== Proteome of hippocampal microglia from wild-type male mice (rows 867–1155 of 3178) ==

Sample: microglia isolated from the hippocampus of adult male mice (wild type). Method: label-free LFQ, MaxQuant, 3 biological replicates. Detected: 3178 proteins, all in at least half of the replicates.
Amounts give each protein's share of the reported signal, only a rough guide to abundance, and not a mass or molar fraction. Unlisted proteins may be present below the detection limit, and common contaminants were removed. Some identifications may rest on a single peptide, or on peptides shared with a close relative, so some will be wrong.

• Rps9 – Small ribosomal subunit protein uS4 | 0.02%
• Eif3f – Eukaryotic translation initiation factor 3 subunit F | 0.02%
• Pcyox1 – Prenylcysteine oxidase 1 | 0.02%
• Cryzl2 – Quinone oxidoreductase-like protein 2 | 0.02%
• Nup155 – Nuclear pore complex protein Nup155 | 0.02%
• Ech1 – Delta(3,5)-Delta(2,4)-dienoyl-CoA isomerase, mitochondrial | 0.02%
• Pepd – Xaa-Pro dipeptidase | 0.02%
• Man2b1 – Lysosomal alpha-mannosidase | 0.02%
• Lamp1 – Lysosome-associated membrane glycoprotein 1 | 0.02%
• Csde1 – Cold shock domain-containing protein E1 | 0.02%
• Snrpa1 – U2 small nuclear ribonucleoprotein A' | 0.02%
• Sun2 – SUN domain-containing protein 2 | 0.02%
• Psmb6 – Proteasome subunit beta type-6 | 0.02%
• Ckmt1 – Creatine kinase U-type, mitochondrial | 0.02%
• Myo18a – Unconventional myosin-XVIIIa | 0.02%
• Abca9 – ATP-binding cassette sub-family A member 9 | 0.02%
• Csk – Tyrosine-protein kinase CSK | 0.02%
• Pdlim5 – PDZ and LIM domain protein 5 | 0.02%
• As3mt – Arsenite methyltransferase | 0.02%
• Rps15a – Small ribosomal subunit protein uS8 | 0.02%
• Srsf6 – Serine/arginine-rich splicing factor 6 | 0.02%
• Psmd3 – 26S proteasome non-ATPase regulatory subunit 3 | 0.02%
• Cops6 – COP9 signalosome complex subunit 6 | 0.02%
• Ndufa5 – NADH dehydrogenase [ubiquinone] 1 alpha subcomplex subunit 5 | 0.02%
• Eps15 – Epidermal growth factor receptor substrate 15 | 0.02%
• Rpl4 – Large ribosomal subunit protein uL4 | 0.02%
• Ckap4 – Cytoskeleton-associated protein 4 | 0.019%
• Eif3h – Eukaryotic translation initiation factor 3 subunit H | 0.019%
• Pitpna – Phosphatidylinositol transfer protein alpha isoform | 0.019%
• Psmd5 – 26S proteasome non-ATPase regulatory subunit 5 | 0.019%
• Dnajc13 – DnaJ heat shock protein family (Hsp40) member C13 | 0.019%
• Adsl – Adenylosuccinate lyase | 0.019%
• Eloc – Elongin-C | 0.019%
• Mthfd1 – C-1-tetrahydrofolate synthase, cytoplasmic | 0.019%
• Prpsap2 – Phosphoribosyl pyrophosphate synthase-associated protein 2 | 0.019%
• Prcp – Lysosomal Pro-X carboxypeptidase | 0.019%
• Cct4 – T-complex protein 1 subunit delta | 0.019%
• Hint2 – Adenosine 5'-monophosphoramidase HINT2 | 0.019%
• Atp5mg – ATP synthase F(0) complex subunit g, mitochondrial | 0.019%
• Pspc1 – Paraspeckle component 1 | 0.019%
• Csnk2b – Casein kinase II subunit beta | 0.019%
• Snrpe – Small nuclear ribonucleoprotein E | 0.019%
• Ndufab1 – Acyl carrier protein, mitochondrial | 0.019%
• Ccdc47 – PAT complex subunit CCDC47 | 0.019%
• Mecr – Enoyl-[acyl-carrier-protein] reductase, mitochondrial | 0.019%
• Tppp – Tubulin polymerization-promoting protein | 0.019%
• Lamtor3 – Ragulator complex protein LAMTOR3 | 0.019%
• Psmc2 – 26S proteasome regulatory subunit 7 | 0.019%
• Snx12 – Sorting nexin-12 | 0.019%
• Rpl11 – Large ribosomal subunit protein uL5 | 0.019%
• Hsd17b11 – Estradiol 17-beta-dehydrogenase 11 | 0.019%
• Lsm4 – U6 snRNA-associated Sm-like protein LSm4 | 0.019%
• Prrc1 – Protein PRRC1 | 0.019%
• Ppp2cb – Serine/threonine-protein phosphatase 2A catalytic subunit beta isoform | 0.019%
• Gmpr2 – GMP reductase 2 | 0.019%
• Gatd3 – Glutamine amidotransferase-like class 1 domain-containing protein 3, mitochondrial | 0.018%
• Sacm1l – Phosphatidylinositol-3-phosphatase SAC1 | 0.018%
• Ak2 – Adenylate kinase 2, mitochondrial | 0.018%
• Hdac1 – Histone deacetylase 1 | 0.018%
• C1qc – Complement C1q subcomponent subunit C | 0.018%
• Itpa – Inosine triphosphate pyrophosphatase | 0.018%
• Lasp1 – LIM and SH3 domain protein 1 | 0.018%
• Ppid – Peptidyl-prolyl cis-trans isomerase D | 0.018%
• Chchd3 – MICOS complex subunit Mic19 | 0.018%
• Nup93 – Nuclear pore complex protein Nup93 | 0.018%
• Cops5 – COP9 signalosome complex subunit 5 | 0.018%
• Top2b – DNA topoisomerase 2-beta | 0.018%
• H2bc7/H2bc12/Hist1h2bp/… – Histone H2B type 1-F/J/L | 0.018%
• Hcls1 – Hematopoietic lineage cell-specific protein | 0.018%
• Grhpr – Glyoxylate reductase/hydroxypyruvate reductase | 0.018%
• Eif1 – Eukaryotic translation initiation factor 1 | 0.018%
• Rplp1 – Large ribosomal subunit protein P1 | 0.018%
• Pcmt1 – Protein-L-isoaspartate(D-aspartate) O-methyltransferase | 0.018%
• Psmc4 – 26S proteasome regulatory subunit 6B | 0.018%
• Otub1 – Ubiquitin thioesterase OTUB1 | 0.018%
• Ktn1 – Kinectin | 0.018%
• Commd9 – COMM domain-containing protein 9 | 0.018%
• Top1 – DNA topoisomerase 1 | 0.018%
• C1qa – Complement C1q subcomponent subunit A | 0.018%
• Ndufb9 – NADH dehydrogenase [ubiquinone] 1 beta subcomplex subunit 9 | 0.018%
• Psmc5 – 26S proteasome regulatory subunit 8 | 0.018%
• Ndufa4 – Cytochrome c oxidase subunit NDUFA4 | 0.018%
• Gusb – Beta-glucuronidase | 0.018%
• Hpgds – Hematopoietic prostaglandin D synthase | 0.018%
• Myof – Myoferlin | 0.018%
• Sgpl1 – Sphingosine-1-phosphate lyase 1 | 0.018%
• Kars1 – Lysine--tRNA ligase | 0.018%
• Btf3l4 – Transcription factor BTF3 homolog 4 | 0.018%
• Cox6a1 – Cytochrome c oxidase subunit 6A1, mitochondrial | 0.018%
• Cops2 – COP9 signalosome complex subunit 2 | 0.018%
• Usp14 – Ubiquitin carboxyl-terminal hydrolase 14 | 0.018%
• Rock2 – Rho-associated protein kinase 2 | 0.018%
• Gnas – Guanine nucleotide-binding protein G(s) subunit alpha isoforms short | 0.018%
• Psmb2 – Proteasome subunit beta type-2 | 0.018%
• Txndc5 – Thioredoxin domain-containing protein 5 | 0.018%
• Rhog – Rho-related GTP-binding protein RhoG | 0.017%
• Twf1 – Twinfilin-1 | 0.017%
• Pnkp – Bifunctional polynucleotide phosphatase/kinase | 0.017%
• Cisd1 – CDGSH iron-sulfur domain-containing protein 1 | 0.017%
• Sf3b2 – Splicing factor 3B subunit 2 | 0.017%
• Farsa – Phenylalanine--tRNA ligase alpha subunit | 0.017%
• Arhgap1 – Rho GTPase-activating protein 1 | 0.017%
• Grb2 – Growth factor receptor-bound protein 2 | 0.017%
• Ids – Iduronate 2-sulfatase | 0.017%
• Lims1 – LIM and senescent cell antigen-like-containing domain protein 1 | 0.017%
• Sec24c – SEC24 homolog C, COPII coat complex component | 0.017%
• Ppa1 – Inorganic pyrophosphatase | 0.017%
• Mpi – Mannose-6-phosphate isomerase | 0.017%
• Abhd14b – Putative protein-lysine deacylase ABHD14B | 0.017%
• Txndc17 – Thioredoxin domain-containing protein 17 | 0.017%
• Lamp2 – Lysosome-associated membrane glycoprotein 2 | 0.017%
• Cenpv – Centromere protein V | 0.017%
• Acsf2 – Medium-chain acyl-CoA ligase ACSF2, mitochondrial | 0.017%
• M6pr – Cation-dependent mannose-6-phosphate receptor | 0.017%
• Vasp – Vasodilator-stimulated phosphoprotein | 0.017%
• Rpl23a – Large ribosomal subunit protein uL23 | 0.017%
• Cd2ap – CD2-associated protein | 0.017%
• Ddx6 – Probable ATP-dependent RNA helicase DDX6 | 0.017%
• Sec22b – Vesicle-trafficking protein SEC22b | 0.017%
• Rad23b – UV excision repair protein RAD23 homolog B | 0.017%
• Inpp5d – Phosphatidylinositol 3,4,5-trisphosphate 5-phosphatase 1 | 0.017%
• Farsb – Phenylalanine--tRNA ligase beta subunit | 0.017%
• Prex1 – Phosphatidylinositol 3,4,5-trisphosphate-dependent Rac exchanger 1 protein | 0.017%
• Cox5b – Cytochrome c oxidase subunit 5B, mitochondrial | 0.017%
• Cacybp – Calcyclin-binding protein | 0.017%
• Rab3il1 – Guanine nucleotide exchange factor for Rab-3A | 0.017%
• Fkbp15 – FK506-binding protein 15 | 0.017%
• Scp2 – Sterol carrier protein 2 | 0.017%
• Tmed7 – Transmembrane emp24 domain-containing protein 7 | 0.017%
• Entpd1 – Ectonucleoside triphosphate diphosphohydrolase 1 | 0.017%
• Mtrex – Exosome RNA helicase MTR4 | 0.017%
• Ssrp1 – FACT complex subunit SSRP1 | 0.017%
• Stoml2 – Stomatin-like protein 2, mitochondrial | 0.017%
• Srm – Spermidine synthase | 0.017%
• Ndufa12 – NADH dehydrogenase [ubiquinone] 1 alpha subcomplex subunit 12 | 0.017%
• Actr1a – Alpha-centractin | 0.017%
• Cdc37 – Hsp90 co-chaperone Cdc37 | 0.017%
• Eif4a2 – Eukaryotic initiation factor 4A-II | 0.016%
• Kpna1 – Importin subunit alpha-5 | 0.016%
• Naxe – NAD(P)H-hydrate epimerase | 0.016%
• Fkbp3 – Peptidyl-prolyl cis-trans isomerase FKBP3 | 0.016%
• Cbr2 – Carbonyl reductase [NADPH] 2 | 0.016%
• Gsr – Glutathione reductase, mitochondrial | 0.016%
• Gls – Glutaminase kidney isoform, mitochondrial | 0.016%
• Cul4b – Cullin-4B | 0.016%
• Acbd3 – Golgi resident protein GCP60 | 0.016%
• Mrc1 – Macrophage mannose receptor 1 | 0.016%
• Ncf2 – Neutrophil cytosol factor 2 | 0.016%
• Apmap – Adipocyte plasma membrane-associated protein | 0.016%
• Myl9 – Myosin regulatory light polypeptide 9 | 0.016%
• Itgb5 – Integrin beta-5 | 0.016%
• Enoph1 – Enolase-phosphatase E1 | 0.016%
• Qars1 – Glutamine--tRNA ligase | 0.016%
• Gbp9 – Guanylate-binding protein 9 | 0.016%
• Prpf40a – Pre-mRNA-processing factor 40 homolog A | 0.016%
• Camk2a – Calcium/calmodulin-dependent protein kinase type II subunit alpha | 0.016%
• Gpx4 – Phospholipid hydroperoxide glutathione peroxidase GPX4 | 0.016%
• Raver1 – Ribonucleoprotein PTB-binding 1 | 0.016%
• Renbp – N-acylglucosamine 2-epimerase | 0.016%
• Dab2 – Disabled homolog 2 | 0.016%
• Pla2g15 – Lysosomal phospholipase A and acyltransferase | 0.016%
• Vdac3 – Non-selective voltage-gated ion channel VDAC3 | 0.016%
• Nop58 – Nucleolar protein 58 | 0.016%
• Stat3 – Signal transducer and activator of transcription 3 | 0.016%
• Fermt2 – Fermitin family homolog 2 | 0.016%
• Gnaq – Guanine nucleotide-binding protein G(q) subunit alpha | 0.016%
• Git2 – GIT ArfGAP 2 | 0.016%
• Iars1 – Isoleucine--tRNA ligase, cytoplasmic | 0.016%
• Msi2 – RNA-binding protein Musashi homolog 2 | 0.016%
• Arrb2 – Beta-arrestin-2 | 0.015%
• Ctsf – Cathepsin F | 0.015%
• Snrnp70 – U1 small nuclear ribonucleoprotein 70 kDa | 0.015%
• Ptpn1 – Tyrosine-protein phosphatase non-receptor type 1 | 0.015%
• Rp2 – Protein XRP2 | 0.015%
• Acot13 – Acyl-coenzyme A thioesterase 13 | 0.015%
• Plpbp – Pyridoxal phosphate homeostasis protein | 0.015%
• Luc7l2 – Putative RNA-binding protein Luc7-like 2 | 0.015%
• Map4 – Microtubule-associated protein 4 | 0.015%
• Iars2 – Isoleucine--tRNA ligase, mitochondrial | 0.015%
• Arl8b – ADP-ribosylation factor-like protein 8B | 0.015%
• Iqgap2 – Ras GTPase-activating-like protein IQGAP2 | 0.015%
• Myef2 – Myelin expression factor 2 | 0.015%
• Acin1 – Apoptotic chromatin condensation inducer in the nucleus | 0.015%
• Ndufs7 – NADH dehydrogenase [ubiquinone] iron-sulfur protein 7, mitochondrial | 0.015%
• Lin7c – Protein lin-7 homolog C | 0.015%
• Fgd2 – FYVE, RhoGEF and PH domain-containing protein 2 | 0.015%
• Ipo7 – Importin-7 | 0.015%
• Rpl18a – Large ribosomal subunit protein eL20 | 0.015%
• Manba – Beta-mannosidase | 0.015%
• Cryba4 – Beta-crystallin A4 | 0.015%
• Stag2 – Cohesin subunit SA-2 | 0.015%
• Txndc12 – Thioredoxin domain-containing protein 12 | 0.015%
• Clip1 – CAP-Gly domain-containing linker protein 1 | 0.015%
• Khsrp – Far upstream element-binding protein 2 | 0.015%
• Lman1 – Protein ERGIC-53 | 0.015%
• Snrpa – U1 small nuclear ribonucleoprotein A | 0.015%
• Ccdc90b – Coiled-coil domain-containing protein 90B, mitochondrial | 0.015%
• Casp8 – Caspase-8 | 0.015%
• Txnrd1 – Thioredoxin reductase 1, cytoplasmic | 0.015%
• Psmd14 – 26S proteasome non-ATPase regulatory subunit 14 | 0.015%
• Bsg – Basigin | 0.015%
• Isyna1 – Inositol-3-phosphate synthase 1 | 0.015%
• Bzw1 – eIF5-mimic protein 2 | 0.015%
• Hsbp1 – Heat shock factor-binding protein 1 | 0.015%
• B2m – Beta-2-microglobulin | 0.015%
• Rps5 – Small ribosomal subunit protein uS7 | 0.015%
• Uba2 – SUMO-activating enzyme subunit 2 | 0.015%
• Gstk1 – Glutathione S-transferase kappa 1 | 0.015%
• Smu1 – WD40 repeat-containing protein SMU1 | 0.015%
• Tnfaip8l2 – Tumor necrosis factor alpha-induced protein 8-like protein 2 | 0.015%
• Nisch – Nischarin | 0.015%
• Bcat2 – Branched-chain-amino-acid aminotransferase, mitochondrial | 0.015%
• Cul5 – Cullin-5 | 0.015%
• Maoa – Amine oxidase [flavin-containing] A | 0.015%
• Lgals9 – Galectin-9 | 0.015%
• Nipsnap3b – Protein NipSnap homolog 3B | 0.014%
• Ddx21 – Nucleolar RNA helicase 2 | 0.014%
• Rab8a – Ras-related protein Rab-8A | 0.014%
• Rab21 – Ras-related protein Rab-21 | 0.014%
• Rpl10a – Large ribosomal subunit protein uL1 | 0.014%
• Acox3 – Peroxisomal acyl-coenzyme A oxidase 3 | 0.014%
• Sh3glb1 – Endophilin-B1 | 0.014%
• Aars1 – Alanine--tRNA ligase, cytoplasmic | 0.014%
• Phyhd1 – Phytanoyl-CoA dioxygenase domain-containing protein 1 | 0.014%
• Ctbp1 – C-terminal-binding protein 1 | 0.014%
• Plp1 – Myelin proteolipid protein | 0.014%
• Rpl9 – Large ribosomal subunit protein uL6 | 0.014%
• Arhgef6 – Rho guanine nucleotide exchange factor 6 | 0.014%
• Lsm8 – U6 snRNA-associated Sm-like protein LSm8 | 0.014%
• Lsm3 – U6 snRNA-associated Sm-like protein LSm3 | 0.014%
• Scarb2 – Lysosome membrane protein 2 | 0.014%
• Lactb – Serine beta-lactamase-like protein LACTB, mitochondrial | 0.014%
• Ppp3ca – Protein phosphatase 3 catalytic subunit alpha | 0.014%
• Aldoc – Fructose-bisphosphate aldolase C | 0.014%
• Pafah1b1 – Platelet-activating factor acetylhydrolase IB subunit beta | 0.014%
• Gmfg – Glia maturation factor gamma | 0.014%
• Ctnnb1 – Catenin beta-1 | 0.014%
• Cops3 – COP9 signalosome complex subunit 3 | 0.014%
• Mesd – LRP chaperone MESD | 0.014%
• Mcts1 – Malignant T-cell-amplified sequence 1 | 0.014%
• Ogdhl – 2-oxoglutarate dehydrogenase-like, mitochondrial | 0.014%
• Gars1 – Glycine--tRNA ligase | 0.014%
• Lgals3bp – Galectin-3-binding protein | 0.014%
• Fam98b – Protein FAM98B | 0.014%
• Rab5b – Ras-related protein Rab-5B | 0.014%
• Mapk14 – Mitogen-activated protein kinase 14 | 0.014%
• Smarce1 – SWI/SNF-related matrix-associated actin-dependent regulator of chromatin subfamily E member 1 | 0.014%
• Lactb2 – Endoribonuclease LACTB2 | 0.014%
• Kcnj13 – Inward rectifier potassium channel 13 | 0.014%
• Abi1 – Abl interactor 1 | 0.014%
• Cox7a2 – Cytochrome c oxidase subunit 7A2, mitochondrial | 0.014%
• Aldh3a2 – Aldehyde dehydrogenase family 3 member A2 | 0.014%
• P2ry12 – P2Y purinoceptor 12 | 0.014%
• Cald1 – Caldesmon 1 | 0.014%
• Fis1 – Mitochondrial fission 1 protein | 0.014%
• Ppm1f – Protein phosphatase 1F | 0.014%
• Dhrs1 – Dehydrogenase/reductase SDR family member 1 | 0.014%
• Vps29 – Vacuolar protein sorting-associated protein 29 | 0.014%
• Ankfy1 – Rabankyrin-5 | 0.014%
• Cpne1 – Copine-1 | 0.014%
• Apbb1ip – Amyloid beta A4 precursor protein-binding family B member 1-interacting protein | 0.014%
• Ahsa1 – Activator of 90 kDa heat shock protein ATPase homolog 1 | 0.014%
• Myo1f – Myosin IF | 0.014%
• Map2k1 – Dual specificity mitogen-activated protein kinase kinase 1 | 0.014%
• Mtx2 – Metaxin-2 | 0.014%
• Ndufa13 – NADH dehydrogenase [ubiquinone] 1 alpha subcomplex subunit 13 | 0.014%
• Gna13 – Guanine nucleotide-binding protein subunit alpha-13 | 0.014%
• Tra2b – Transformer-2 protein homolog beta | 0.014%
• Itga6 – Integrin alpha-6 | 0.014%
• Kras – GTPase KRas | 0.014%
• Nudc – Nuclear migration protein nudC | 0.014%
• Septin7 – Septin-7 | 0.014%
• Syk – Tyrosine-protein kinase SYK | 0.014%
• Strap – Serine-threonine kinase receptor-associated protein | 0.014%
• Ccdc22 – Coiled-coil domain-containing protein 22 | 0.014%
• Sf3b4 – Splicing factor 3B subunit 4 | 0.014%
• Tm9sf3 – Transmembrane 9 superfamily member 3 | 0.014%
• Psmc1 – 26S proteasome regulatory subunit 4 | 0.014%
• Vps35l – VPS35 endosomal protein-sorting factor-like | 0.013%
• Ddx42 – ATP-dependent RNA helicase DDX42 | 0.013%
• Selenbp1/Selenbp2 – Methanethiol oxidase | 0.013%
• Pgp – Glycerol-3-phosphate phosphatase | 0.013%
• Hmgcl – Hydroxymethylglutaryl-CoA lyase, mitochondrial | 0.013%
• Pck2 – Phosphoenolpyruvate carboxykinase [GTP], mitochondrial | 0.013%
• Ndufb4 – NADH dehydrogenase [ubiquinone] 1 beta subcomplex subunit 4 | 0.013%
• Ndufs8 – NADH dehydrogenase [ubiquinone] iron-sulfur protein 8, mitochondrial | 0.013%
• Rbm25 – RNA-binding protein 25 | 0.013%
• S100a13 – Protein S100-A13 | 0.013%
• Emc1 – ER membrane protein complex subunit 1 | 0.013%